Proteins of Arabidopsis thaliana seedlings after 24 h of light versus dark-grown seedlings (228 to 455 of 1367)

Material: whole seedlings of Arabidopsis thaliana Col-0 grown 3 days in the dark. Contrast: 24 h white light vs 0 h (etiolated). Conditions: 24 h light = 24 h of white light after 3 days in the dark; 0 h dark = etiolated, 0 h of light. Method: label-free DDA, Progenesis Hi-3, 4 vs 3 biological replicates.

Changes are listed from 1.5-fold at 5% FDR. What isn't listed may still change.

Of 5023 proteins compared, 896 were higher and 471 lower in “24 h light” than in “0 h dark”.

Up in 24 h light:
At1g32060 (Phosphoribulokinase, chloroplastic): 5.7×, 4/4 agree, q=1e-05; PNSB5 (Photosynthetic NDH subunit of subcomplex B 5, chloroplastic): 5.7×, 4/4 agree, q=9e-06; PSBS (Photosystem II 22 kDa protein, chloroplastic): 5.7×, 4/4 agree, q=3e-06; At3g55800 (Sedoheptulose-1,7-bisphosphatase, chloroplastic): 5.6×, 4/4 agree, q=3e-06; EREL1 (PX domain-containing protein EREL1): 5.6×, 4/4 agree, q=0.0002; FTSH2 (ATP-dependent zinc metalloprotease FTSH 2, chloroplastic): 5.6×, 4/4 agree, q=2e-06; ACO1 (Aconitate hydratase 1): 5.6×, 4/4 agree, q=0.0004; DVR (Divinyl chlorophyllide a 8-vinyl-reductase, chloroplastic): 5.5×, 4/4 agree, q=0.0004; UGT88A1 (UDP-glycosyltransferase 88A1): 5.5×, 4/4 agree, q=0.009; GAPA1 (Glyceraldehyde-3-phosphate dehydrogenase GAPA1, chloroplastic): 5.5×, 4/4 agree, q=2e-06; FBN5 (Fibrillin-5, chloroplastic): 5.5×, 4/4 agree, q=0.0009.
LHCB3 (Chlorophyll a-b binding protein 3, chloroplastic): 5.5×, 4/4 agree, q=0.0004; rpl22 (Large ribosomal subunit protein uL22c): 5.5×, 4/4 agree, q=7e-05; PRS1 (Ribose-phosphate pyrophosphokinase 1, chloroplastic): 5.5×, 4/4 agree, q=0.006; psbE (Cytochrome b559 subunit alpha): 5.4×, 4/4 agree, q=2e-06; PTAC6 (PLASTID TRANSCRIPTIONALLY ACTIVE protein 6, chloroplastic): 5.4×, 4/4 agree, q=0.04; ISE2 (DExH-box ATP-dependent RNA helicase DExH15 chloroplastic): 5.4×, 4/4 agree, q=0.002; At3g24190 (AT3g24190/MUJ8_17): 5.4×, 4/4 agree, q=0.0002; FBA2 (Fructose-bisphosphate aldolase 2, chloroplastic): 5.4×, 4/4 agree, q=5e-06; MRL1 (Pentatricopeptide repeat-containing protein MRL1, chloroplastic): 5.4×, 4/4 agree, q=8e-05; ndhH (NAD(P)H-quinone oxidoreductase subunit H, chloroplastic): 5.3×, 4/4 agree, q=0.04; ABC1K3 (Protein ACTIVITY OF BC1 COMPLEX KINASE 3, chloroplastic): 5.3×, 4/4 agree, q=0.0008.
rps4 (Small ribosomal subunit protein uS4c): 5.2×, 4/4 agree, q=0.0003; At1g18060 (Uncharacterized protein): 5.2×, 4/4 agree, q=0.02; MRS2-11 (Magnesium transporter MRS2-11, chloroplastic): 5.1×, 4/4 agree, q=0.002; LUT2 (Lycopene epsilon cyclase, chloroplastic): 5.1×, 4/4 agree, q=0.001; AAF (Senescence-associated protein AAF, chloroplastic): 5×, 4/4 agree, q=0.002; At1g73110 (Ribulose bisphosphate carboxylase/oxygenase activase, chloroplastic): 5×, 4/4 agree, q=2e-05; PSAE2 (Photosystem I reaction center subunit IV B, chloroplastic): 5×, 4/4 agree, q=2e-05; OVA1 (Methionine--tRNA ligase, chloroplastic/mitochondrial): 5×, 4/4 agree, q=1e-05; At5g08650 (Translation factor GUF1 homolog, chloroplastic): 5×, 4/4 agree, q=0.003; RPL27 (Large ribosomal subunit protein bL27c): 5×, 4/4 agree, q=0.002; PELPK1 (Protein PELPK1): 4.9×, 4/4 agree, q=0.0002.
RPT2 (Root phototropism protein 2): 4.9×, 4/4 agree, q=0.005; CDSP32 (Thioredoxin-like protein CDSP32, chloroplastic): 4.9×, 4/4 agree, q=0.003; HCF136 (Photosystem II stability/assembly factor HCF136, chloroplastic): 4.9×, 4/4 agree, q=8e-06; XTH6 (Probable xyloglucan endotransglucosylase/hydrolase protein 6): 4.9×, 4/4 agree, q=0.0009; REC3 (Protein REDUCED CHLOROPLAST COVERAGE 3): 4.9×, 4/4 agree, q=0.001; At3g17330 (YTH domain-containing family protein): 4.8×, 4/4 agree, q=0.01; PPL1 (PsbP-like protein 1, chloroplastic): 4.8×, 4/4 agree, q=0.0002; STR9 (Rhodanese-like domain-containing protein 9, chloroplastic): 4.8×, 4/4 agree, q=0.0001; DEGP5 (Protease Do-like 5, chloroplastic): 4.8×, 4/4 agree, q=6e-05; At3g07670 (Rubisco methyltransferase family protein): 4.8×, 4/4 agree, q=0.0002; At1g13930 (Nodulin-related protein 2): 4.8×, 4/4 agree, q=3e-06.
LCY1 (Lycopene beta cyclase, chloroplastic): 4.8×, 4/4 agree, q=0.003; CYP37 (Peptidyl-prolyl cis-trans isomerase CYP37, chloroplastic): 4.8×, 4/4 agree, q=2e-05; RPL15 (Large ribosomal subunit protein uL15c): 4.8×, 4/4 agree, q=0.0001; AT5G36700.1: 4.7×, 4/4 agree, q=2e-06; RPL13 (Large ribosomal subunit protein uL13c): 4.7×, 4/4 agree, q=0.003; At1g64355 (1-acyl-sn-glycerol-3-phosphate acyltransferase): 4.7×, 4/4 agree, q=0.0005; CHI3 (Probable chalcone--flavanone isomerase 3): 4.7×, 4/4 agree, q=0.0002; At2g05310 (Transmembrane protein): 4.7×, 4/4 agree, q=0.002; rps8 (Small ribosomal subunit protein uS8c): 4.6×, 4/4 agree, q=1e-05; CFBP1 (Fructose-1,6-bisphosphatase 1, chloroplastic): 4.6×, 4/4 agree, q=2e-06; RPS6 (Small ribosomal subunit protein bS6c): 4.5×, 4/4 agree, q=2e-05.
GAPB (Glyceraldehyde-3-phosphate dehydrogenase GAPB, chloroplastic): 4.5×, 4/4 agree, q=3e-06; AK2/AK3 (Aspartokinase 2, chloroplastic): 4.5×, 4/4 agree, q=0.001; At4g09750 (NAD(P)-binding Rossmann-fold superfamily protein): 4.5×, 4/4 agree, q=0.02; At3g50270 (HXXXD-type acyl-transferase family protein): 4.5×, 4/4 agree, q=0.0003; HCF164 (Thioredoxin-like protein HCF164, chloroplastic): 4.5×, 4/4 agree, q=0.0001; SSL4 (Protein STRICTOSIDINE SYNTHASE-LIKE 4): 4.5×, 4/4 agree, q=0.001; PLSP1 (Chloroplast processing peptidase): 4.4×, 4/4 agree, q=3e-05; SECA1 (Protein translocase subunit SECA1, chloroplastic): 4.4×, 4/4 agree, q=6e-05; RPL4 (Large ribosomal subunit protein uL4c): 4.4×, 4/4 agree, q=9e-06; KAI2 (Probable esterase KAI2): 4.4×, 4/4 agree, q=0.0003; RPE (Ribulose-5-phosphate-3-epimerase, chloroplastic): 4.4×, 4/4 agree, q=2e-05.
petB (Cytochrome b6): 4.4×, 4/4 agree, q=1e-05; SPP (Stromal processing peptidase, chloroplastic): 4.4×, 4/4 agree, q=8e-05; FTSH5 (ATP-dependent zinc metalloprotease FTSH 5, chloroplastic): 4.4×, 4/4 agree, q=2e-06; THA2 (Probable low-specificity L-threonine aldolase 2): 4.4×, 4/4 agree, q=0.03; HPR (Glycerate dehydrogenase HPR, peroxisomal): 4.3×, 4/4 agree, q=2e-06; At2g34050 (ATP synthase mitochondrial F1 complex assembly factor 1): 4.3×, 4/4 agree, q=8e-05; TIC55 (Protein TIC 55, chloroplastic): 4.3×, 4/4 agree, q=0.0005; At2g35800 (EF-hand domain-containing protein): 4.3×, 4/4 agree, q=0.004; CBSX2 (CBS domain-containing protein CBSX2, chloroplastic): 4.3×, 4/4 agree, q=0.0001; TBL45 (Protein trichome birefringence-like 45): 4.3×, 4/4 agree, q=0.01; HOZ (Non-canonical heme oxygenase HOZ, chloroplastic): 4.2×, 4/4 agree, q=0.003.
GLO1 (Glycolate oxidase 1): 4.2×, 4/4 agree, q=4e-06; CBBY (CBBY-like protein): 4.2×, 4/4 agree, q=6e-06; PGK1 (Phosphoglycerate kinase 1, chloroplastic): 4.2×, 4/4 agree, q=5e-06; At3g47070 (Uncharacterized protein At3g47070): 4.2×, 4/4 agree, q=2e-06; At4g21660 (Spliceosome associated protein-like): 4.1×, 4/4 agree, q=0.02; CCS1 (Cytochrome c biogenesis protein CCS1, chloroplastic): 4.1×, 4/4 agree, q=0.004; APR2 (5'-adenylylsulfate reductase 2, chloroplastic): 4.1×, 4/4 agree, q=0.02; At1g77930 (J domain-containing protein): 4.1×, 4/4 agree, q=0.02; GGAT2 (Glutamate--glyoxylate aminotransferase 2): 4.1×, 4/4 agree, q=0.0001; GGAT1 (Glutamate--glyoxylate aminotransferase 1): 4.1×, 4/4 agree, q=8e-05; FTSH1 (ATP-dependent zinc metalloprotease FTSH 1, chloroplastic): 4.1×, 4/4 agree, q=3e-05.
RAF1.1 (Rubisco accumulation factor 1.1, chloroplastic): 4×, 4/4 agree, q=0.0006; At1g04350 (1-aminocyclopropane-1-carboxylate oxidase homolog 6): 4×, 4/4 agree, q=0.02; GRXS14 (Monothiol glutaredoxin-S14, chloroplastic): 4×, 4/4 agree, q=0.03; CP31A (31 kDa ribonucleoprotein, chloroplastic): 4×, 4/4 agree, q=2e-05; CURT1A (Protein CURVATURE THYLAKOID 1A, chloroplastic): 4×, 4/4 agree, q=1e-05; At1g66130 (NAD(P)-binding Rossmann-fold superfamily protein): 4×, 4/4 agree, q=0.001; At4g39970 (Haloacid dehalogenase-like hydrolase domain-containing protein At4g39970): 4×, 4/4 agree, q=1e-05; ndhK (NAD(P)H-quinone oxidoreductase subunit K, chloroplastic): 4×, 4/4 agree, q=0.003; STN8 (Serine/threonine-protein kinase STN8, chloroplastic): 4×, 4/4 agree, q=0.0007; rps2 (Small ribosomal subunit protein uS2c): 4×, 4/4 agree, q=0.003; LSMT-L ([Fructose-bisphosphate aldolase]-lysine N-methyltransferase, chloroplastic): 4×, 4/4 agree, q=2e-05.
PER16 (Peroxidase 16): 3.9×, 4/4 agree, q=1e-05; THF1 (Protein THYLAKOID FORMATION 1, chloroplastic): 3.9×, 4/4 agree, q=0.0002; RPS9 (Small ribosomal subunit protein uS9c): 3.9×, 4/4 agree, q=0.0005; TUFA (Elongation factor Tu, chloroplastic): 3.9×, 4/4 agree, q=3e-06; HEME2 (Uroporphyrinogen decarboxylase 2, chloroplastic): 3.9×, 4/4 agree, q=1e-05; At2g26340 (Expressed protein): 3.9×, 4/4 agree, q=0.0003; At4g32260 (ATPase b'-subunit): 3.8×, 4/4 agree, q=2e-05; CLPD (Chaperone protein ClpD, chloroplastic): 3.8×, 4/4 agree, q=0.002; RPL11 (Large ribosomal subunit protein uL11c): 3.8×, 4/4 agree, q=4e-05; At5g66470 (GTPase ERA-like, chloroplastic): 3.8×, 4/4 agree, q=0.0005; ATPD (ATP synthase subunit delta, chloroplastic): 3.8×, 4/4 agree, q=1e-05.
HEME1 (Uroporphyrinogen decarboxylase 1, chloroplastic): 3.8×, 4/4 agree, q=1e-05; rps7-A (Small ribosomal subunit protein uS7cz/uS7cy): 3.8×, 4/4 agree, q=0.0001; UGT84A1/UGT84A3 (UDP-glycosyltransferase 84A1): 3.8×, 4/4 agree, q=0.0003; rpl14 (Large ribosomal subunit protein uL14c): 3.8×, 4/4 agree, q=4e-05.

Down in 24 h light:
TGH (G patch domain-containing protein TGH): 2.3×, 4/4 agree, q=0.006; GRH1 (GRR1-like protein 1): 2.3×, 4/4 agree, q=0.0001; At4g24920 (SecE/sec61-gamma protein transport protein): 2.3×, 4/4 agree, q=0.001; At4g31830 ((thale cress) hypothetical protein): 2.3×, 4/4 agree, q=2e-05; At4g27530 ((thale cress) hypothetical protein): 2.3×, 4/4 agree, q=5e-05; At1g47980 (Desiccation-like protein): 2.3×, 4/4 agree, q=0.001; At4g10050 (Protein phosphatase methylesterase 1): 2.3×, 4/4 agree, q=0.003; PP2AB2 (Serine/threonine protein phosphatase 2A 55 kDa regulatory subunit B beta isoform): 2.3×, 4/4 agree, q=0.01; ZHD4 (Zinc-finger homeodomain protein 4): 2.3×, 4/4 agree, q=0.003; GIP1L (GBF-interacting protein 1-like): 2.3×, 4/4 agree, q=0.05; RRP6L2 (Protein RRP6-like 2): 2.3×, 4/4 agree, q=0.03; At5g46230 (Uncharacterized protein At5g46230): 2.3×, 4/4 agree, q=0.03; MFT (Protein MOTHER of FT and TFL1): 2.3×, 4/4 agree, q=0.003; At4g18970 (GDSL esterase/lipase At4g18970): 2.3×, 4/4 agree, q=3e-05; UGD4 (UDP-glucose 6-dehydrogenase 4): 2.3×, 4/4 agree, q=2e-05; AT5G58210.1: 2.3×, 4/4 agree, q=0.01.
At3g01930 (Major facilitator superfamily protein): 2.3×, 4/4 agree, q=0.002; AT5G45480.1: 2.3×, 4/4 agree, q=0.02; PLDGAMMA3/PLDGAMMA1 (Phospholipase D gamma 3): 2.2×, 4/4 agree, q=0.006; MGL (Methionine gamma-lyase): 2.2×, 4/4 agree, q=0.006; BXL2 (Probable beta-D-xylosidase 2): 2.2×, 4/4 agree, q=0.0008; LEA (Probable dehydrin LEA): 2.2×, 4/4 agree, q=6e-05; AT1G51805.1: 2.2×, 4/4 agree, q=0.03; AUXI1 (Auxilin-related protein 1): 2.2×, 4/4 agree, q=0.0004; CYP51G1 (Sterol 14-demethylase): 2.2×, 4/4 agree, q=0.002; At2g36410 (Expressed protein): 2.2×, 4/4 agree, q=0.04; TUBB6 (Tubulin beta-6 chain): 2.2×, 4/4 agree, q=0.0004; UXT3 (UDP-xylose transporter 3): 2.2×, 4/4 agree, q=0.0002; XTH17 (Probable xyloglucan endotransglucosylase/hydrolase protein 17): 2.2×, 4/4 agree, q=0.0003; ECP63 (Late embryogenesis abundant protein ECP63): 2.2×, 4/4 agree, q=5e-05; At1g29025 (Calcium-binding EF-hand family protein): 2.2×, 4/4 agree, q=0.0005; CEL1 (Endoglucanase 8): 2.2×, 4/4 agree, q=0.003.
CESA2/CESA6 (Cellulose synthase A catalytic subunit 2 [UDP-forming]): 2.2×, 4/4 agree, q=0.02; At4g25580 (CAP160 protein): 2.2×, 4/4 agree, q=0.002; SRK2G/SRK2H (Serine/threonine-protein kinase SRK2G): 2.1×, 4/4 agree, q=0.0003; TBL37 (Protein trichome birefringence-like 37): 2.1×, 4/4 agree, q=0.0007; GNL1 (ARF guanine-nucleotide exchange factor GNL1): 2.1×, 4/4 agree, q=0.04; TIK (TIR domain-containing protein): 2.1×, 4/4 agree, q=0.002; At5g50700 (11-beta-hydroxysteroid dehydrogenase-like): 2.1×, 4/4 agree, q=0.05; UMK2 (Probable UMP-CMP kinase 2): 2.1×, 4/4 agree, q=0.002; SMT3 (24-methylenesterol C-methyltransferase 3): 2.1×, 4/4 agree, q=0.006; PHOT1 (Phototropin-1): 2.1×, 4/4 agree, q=0.0009; SCYL2B/SCYL2A (SCY1-like protein 2 B): 2.1×, 4/4 agree, q=0.006; CML43 (Probable calcium-binding protein CML43): 2.1×, 4/4 agree, q=5e-05; At1g29090 (Uncharacterized protein): 2.1×, 4/4 agree, q=0.006; At5g20550 ((thale cress) hypothetical protein): 2.1×, 4/4 agree, q=0.005; FKBP12 (Peptidyl-prolyl cis-trans isomerase FKBP12): 2.1×, 4/4 agree, q=0.0005; At2g26110 (Uncharacterized protein At2g26110): 2.1×, 4/4 agree, q=0.02.
AGD7 (ADP-ribosylation factor GTPase-activating protein AGD7): 2.1×, 4/4 agree, q=0.0003; EXLA1 (Expansin-like A1): 2.1×, 4/4 agree, q=0.05; MUR3 (Xyloglucan galactosyltransferase MUR3): 2.1×, 4/4 agree, q=0.009; IOS1 (LRR receptor-like serine/threonine-protein kinase IOS1): 2.1×, 4/4 agree, q=0.01; NUDT1 (Nudix hydrolase 1): 2.1×, 4/4 agree, q=0.0005; ZHD9 (Zinc-finger homeodomain protein 9): 2×, 4/4 agree, q=0.004; TUBB4 (Tubulin beta-4 chain): 2×, 4/4 agree, q=0.0008; NAGLU (Alpha-N-acetylglucosaminidase): 2×, 4/4 agree, q=0.0003; SCPL35 (Serine carboxypeptidase-like 35): 2×, 4/4 agree, q=0.005; At5g14790 (TOG domain-containing protein): 2×, 4/4 agree, q=0.001; RPN3B (26S proteasome non-ATPase regulatory subunit 3 homolog B): 2×, 4/4 agree, q=0.006; At5g01670 (At5g01670): 2×, 4/4 agree, q=0.0002; FPP4 (Filament-like plant protein 4): 2×, 4/4 agree, q=0.003; PORB (Protochlorophyllide reductase B, chloroplastic): 2×, 4/4 agree, q=0.02; XTH5 (Probable xyloglucan endotransglucosylase/hydrolase protein 5): 2×, 4/4 agree, q=0.003; PVA21 (Vesicle-associated protein 2-1): 2×, 4/4 agree, q=0.0006.
GLP2A/GLP5A (Germin-like protein subfamily 1 member 18): 2×, 4/4 agree, q=0.01; JAL36 (Jacalin-related lectin 36): 2×, 4/4 agree, q=0.03; At2g42710 (Uncharacterized protein At2g42710): 2×, 4/4 agree, q=0.03; At2g25940 (Vacuolar-processing enzyme alpha-isozyme): 2×, 4/4 agree, q=0.02; MPK3 (Mitogen-activated protein kinase 3): 2×, 4/4 agree, q=0.01; At1g61100 (Disease resistance protein (TIR class)): 2×, 4/4 agree, q=0.0006; LEA7 (Late embryogenesis abundant protein 7): 2×, 4/4 agree, q=0.02; PTI13 (PTI1-like tyrosine-protein kinase 3): 2×, 4/4 agree, q=0.003; XTH19 (Xyloglucan endotransglucosylase/hydrolase protein 19): 2×, 4/4 agree, q=0.002; XTH18 (Probable xyloglucan endotransglucosylase/hydrolase protein 18): 2×, 4/4 agree, q=0.0006; At1g20050 (Probable 3-beta-hydroxysteroid-Delta(8),Delta(7)-isomerase): 2×, 4/4 agree, q=0.02; At1g02700 ((thale cress) hypothetical protein): 2×, 4/4 agree, q=8e-05; BAM5 (Beta-amylase 5): 2×, 4/4 agree, q=0.008; CDS1 (Phosphatidate cytidylyltransferase 1): 2×, 4/4 agree, q=0.007; CAND1 (Cullin-associated NEDD8-dissociated protein 1): 2×, 4/4 agree, q=0.005; At4g18070 (AT4G18070 protein): 2×, 4/4 agree, q=0.0005.
At4g36700 (Vicilin-like seed storage protein At4g36700): 1.9×, 4/4 agree, q=0.006; RZ1A (Glycine-rich RNA-binding protein RZ1A): 1.9×, 4/4 agree, q=0.002; DCR (BAHD acyltransferase DCR): 1.9×, 4/4 agree, q=0.01; SQS1 (Squalene synthase 1): 1.9×, 4/4 agree, q=0.02; At2g42560 (Seed maturation protein): 1.9×, 4/4 agree, q=0.003; GAUT4 (Probable galacturonosyltransferase 4): 1.9×, 4/4 agree, q=0.002; XTH8 (Probable xyloglucan endotransglucosylase/hydrolase protein 8): 1.9×, 4/4 agree, q=0.0003; At3g05500 (REF/SRPP-like protein At3g05500): 1.9×, 4/4 agree, q=0.0005; UGD3 (UDP-glucose 6-dehydrogenase 3): 1.9×, 4/4 agree, q=5e-05; OFUT15/OFUT2 (O-fucosyltransferase 15): 1.9×, 4/4 agree, q=0.008; JAL41 (Jacalin-related lectin 41): 1.9×, 4/4 agree, q=0.03; At2g21820 (At2g21820): 1.9×, 4/4 agree, q=0.0007; XBAT35 (Putative E3 ubiquitin-protein ligase XBAT35): 1.9×, 4/4 agree, q=0.0006; UXS4 (UDP-glucuronic acid decarboxylase 4): 1.9×, 4/4 agree, q=0.0009; CGR3 (Probable pectin methylesterase CGR3): 1.9×, 4/4 agree, q=0.003; JAL20 (Jacalin-related lectin 20): 1.9×, 4/4 agree, q=0.0006.
NRPB6A (DNA-directed RNA polymerases II, IV and V subunit 6A): 1.9×, 4/4 agree, q=0.003; PMEI12 (Pectinesterase inhibitor 12): 1.9×, 4/4 agree, q=0.002; ATG18H (Autophagy-related protein 18h): 1.9×, 4/4 agree, q=0.02; ATI2 (ATG8-interacting protein 2): 1.9×, 4/4 agree, q=0.006; At5g66780 ((thale cress) hypothetical protein): 1.9×, 4/4 agree, q=0.001; AT1G06850.1: 1.9×, 4/4 agree, q=0.008; At3g61490 (Pectin lyase-like superfamily protein): 1.9×, 4/4 agree, q=0.02; At1g14950 ((thale cress) hypothetical protein): 1.9×, 4/4 agree, q=0.0007; PFP-BETA1 (Pyrophosphate--fructose 6-phosphate 1-phosphotransferase subunit beta 1): 1.9×, 4/4 agree, q=0.0001; IREH1 (Probable serine/threonine protein kinase IREH1): 1.9×, 4/4 agree, q=0.01; MEB1 (Membrane protein of ER body 1): 1.9×, 4/4 agree, q=0.004; LYK3 (LysM domain receptor-like kinase 3): 1.9×, 4/4 agree, q=0.03; At5g55050 (GDSL esterase/lipase At5g55050): 1.9×, 4/4 agree, q=0.04; At2g25770 (Polyketide cyclase/dehydrase and lipid transport superfamily protein): 1.9×, 4/4 agree, q=0.007; ASN1 (Asparagine synthetase [glutamine-hydrolyzing] 1): 1.9×, 4/4 agree, q=0.02; TUBB9 (Tubulin beta-9 chain): 1.9×, 4/4 agree, q=0.005.
BZIP30 (bZIP transcription factor 30): 1.9×, 4/4 agree, q=0.004; ZHD5 (Zinc-finger homeodomain protein 5): 1.9×, 4/4 agree, q=0.02.